## Ribosomal_L18_c domain-containing protein (A0A0D9SAB7), Chlorocebus sabaeus

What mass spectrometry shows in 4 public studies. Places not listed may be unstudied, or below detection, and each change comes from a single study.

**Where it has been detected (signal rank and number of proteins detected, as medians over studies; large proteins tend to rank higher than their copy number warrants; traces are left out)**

- COS-7 cells | no. 440 of 7900 (1 study)
- Vero E6 cells (Chlorocebus sabaeus with Severe acute respiratory syndrome coronavirus 2) | no. 1100 of 4400 (3 studies, 470 to 1800)
- Vero E6 cells | no. 1300 of 5100 (2 studies, 500 to 2100)